== Acsf2 (Medium-chain acyl-CoA ligase ACSF2, mitochondrial) in Rattus norvegicus ==

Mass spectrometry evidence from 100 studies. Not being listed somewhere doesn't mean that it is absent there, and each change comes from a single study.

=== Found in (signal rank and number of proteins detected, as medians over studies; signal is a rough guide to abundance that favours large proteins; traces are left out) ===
  left ventricle — rank 110 of 5400 (1 study)
  right ventricle — rank 140 of 3200 (2 studies, 110 to 160)
  left atrium — rank 200 of 5600 (1 study)
  right atrium — rank 220 of 5700 (1 study)
  heart left ventricle — rank 180 of 3300 (5 studies, 120 to 220)
  heart ventricle — rank 190 of 2100 (1 study)
  heart — rank 200 of 2100 (14 studies, middle half 180 to 220)
  colon — rank 210 of 1800 (1 study)
  kidney tubules — rank 420 of 5900 (1 study)
  glomerulus — rank 450 of 6200 (1 study)
  trigeminal ganglion — rank 400 of 4800 (1 study)
  lateral septum — rank 420 of 3800 (1 study)
  atrial cardiomyocytes — rank 480 of 4400 (1 study)
  medial amygdala — rank 490 of 4500 (1 study)
  R28 cells — rank 540 of 4200 (1 study)
  cardiomyocyte-neuron co-culture — rank 430 of 2500 (1 study)
  liver — rank 490 of 3300 (13 studies, middle half 340 to 850)
  prostate — rank 560 of 3900 (1 study)
  ovary — rank 470 of 2400 (1 study)
  cerebellar white matter — rank 690 of 4900 (1 study)
  spinal cord — rank 770 of 5500 (4 studies, 530 to 1700)
  cardiomyocytes — rank 600 of 3000 (3 studies, 240 to 650)
  cochlea — rank 550 of 2000 (1 study)
  spleen — rank 640 of 2600 (1 study)
  kidney — rank 810 of 4000 (6 studies, 480 to 1100)
  neocortex — rank 800 of 3300 (1 study)
  cerebellum molecular layer — rank 1000 of 5100 (1 study)
  neurointermediate lobe of pituitary — rank 1200 of 7400 (2 studies, 840 to 1600)
  brain — rank 820 of 3200 (9 studies, middle half 660 to 930)
  primitive heart tube — rank 1200 of 7100 (1 study)
  spinal dorsal horn — rank 600 of 1700 (1 study)
  hippocampus — rank 970 of 4200 (10 studies, middle half 800 to 1300)
  submandibular gland — rank 1000 of 4700 (1 study)
  frontal cortex — rank 1200 of 5800 (2 studies, 910 to 1400)
  visual cortex — rank 680 of 1900 (1 study)
  NR8383 cells — rank 990 of 3600 (2 studies, 750 to 1200)
  nucleus accumbens — rank 1300 of 5900 (2 studies, 1200 to 1400)
  lung — rank 1200 of 5100 (3 studies, 1100 to 1300)
  cerebral cortex — rank 1100 of 3900 (1 study)
  primary hepatocytes — rank 830 of 2200 (1 study)
  bronchoalveolar lavage fluid — rank 590 of 1100 (1 study)
  thymus — rank 1200 of 3800 (1 study)
  heart primordium — rank 1800 of 7200 (1 study)
  muscle — rank 830 of 1400 (1 study)
  NR8383 macrophages — rank 830 of 1300 (1 study)
  cardiac fibroblasts — rank 1200 of 2800 (1 study)
  bone marrow mesenchymal stromal cells — rank 2000 of 7300 (1 study)
  medial prefrontal cortex — rank 1600 of 4500 (1 study)
  Sertoli cells — rank 1600 of 4400 (1 study)
  astrocytes — rank 1500 of 3700 (1 study)
  testis — rank 1500 of 3000 (4 studies, 720 to 1900)
  cortical neurons — rank 1900 of 4700 (1 study)
  RCS cells — rank 1600 of 3400 (1 study)
  spermatocytes — rank 2000 of 4300 (1 study)
  spermatids — rank 2400 of 4200 (1 study)
  PC12 cells — rank 2300 of 3600 (1 study)
  skeletal muscle — rank 2300 of 3400 (1 study)
  cultured neuronal cells — rank 3700 of 6300 (1 study)

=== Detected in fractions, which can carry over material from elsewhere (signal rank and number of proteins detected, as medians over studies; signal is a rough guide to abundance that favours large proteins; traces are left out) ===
  heart, mitochondria — rank 50 of 790 (1 study)
  cardiomyocytes, membranes and myofilaments — rank 120 of 1500 (1 study)
  prefrontal cortex, cytosol — rank 200 of 1200 (2 studies)
  right ventricle, mitochondria — rank 340 of 2500 (1 study)
  prefrontal cortex, synaptosomes — rank 350 of 1800 (1 study)
  frontal cortex, synaptosomes — rank 720 of 6700 (1 study)

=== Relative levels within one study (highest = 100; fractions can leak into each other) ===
  left ventricle 100, right ventricle 92, left atrium 31, right atrium 26
  heart 100, liver 28, kidney 14, spleen 11, down to skeletal muscle 3
  kidney 100, lung 47, testis 31, skeletal muscle 18
  tumor cell spheroids 100, microvascular fragment spheroids 87, angiotumoroids 38

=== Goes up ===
  membrane-enriched fraction of rat L6 myoblast cell line differentiated into myotubes | 3 days of differentiation vs undifferentiated myoblasts | 1.4x (n=3)
  membrane-enriched fraction of rat L6 myoblast cell line differentiated into myotubes | 7-day myotubes vs undifferentiated myoblasts | 2.1x (n=3)
  liver of rats | ZSF1 obese HFpEF vs WKY control | 1.5x (n=5)

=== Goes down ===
  angiotumoroids of primary rat breast tumor cells co-cultured with adipose-derived microvascular fragments in low-attachment culture vs spheroids of primary rat breast tumor cells grown in low-attachment culture | angiotumoroid (tumor cells plus microvascular fragments) vs tumor cell spheroid | 2.6x (n=4)
  angiotumoroids of primary rat breast tumor cells co-cultured with adipose-derived microvascular fragments in low-attachment culture vs spheroids of rat adipose-derived microvascular fragments grown in low-attachment culture | angiotumoroid (tumor cells plus microvascular fragments) vs microvascular fragment spheroid | 2.3x (n=4)
  colon tissue of rats | TNBS-induced ulcerative colitis vs untreated control | 1.7x (n=3)
  colonic epithelial cells isolated from male Wistar Munich rats | bile acid diet (1% w/w, 10 days) vs control diet | 1.5x (n=5)
  heart tissue of rats | myocardial infarction vs sham operation, 15 days after operation | 1.7x (n=3)
  heart tissue of rats | 15 days vs day of myocardial infarction, untreated | 1.8x (n=3)

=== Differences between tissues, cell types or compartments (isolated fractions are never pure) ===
  Rattus norvegicus | brain vs liver | 1.6x lower (n=3)
  Rattus norvegicus | cardiac fibroblasts vs cardiomyocytes | 2.8x lower (n=3)
  Rattus norvegicus | kidney vs lung | 3.1x higher (n=8, technical repeats)
  heart tissue of rats | left atrium vs left ventricle | 3.2x lower (n=3)
  Rattus norvegicus | liver vs brain | 2.7x higher (n=8, technical repeats)
  Rattus norvegicus | lung vs kidney | 2.2x lower (n=4)
  Rattus norvegicus | skeletal muscle vs liver, both fresh frozen | 4.3x lower (n=4)
  heart tissue of rats | right atrium vs right ventricle | 3.1x lower (n=3)
  Rattus norvegicus | skeletal muscle vs heart | 31x lower (n=8, technical repeats)
  Rattus norvegicus | leg muscle vs kidney | 5.2x lower (n=4)
  Rattus norvegicus | testis vs liver, both fresh frozen | 7.8x lower (n=4)
  Rattus norvegicus | testis vs kidney | 3.2x lower (n=4)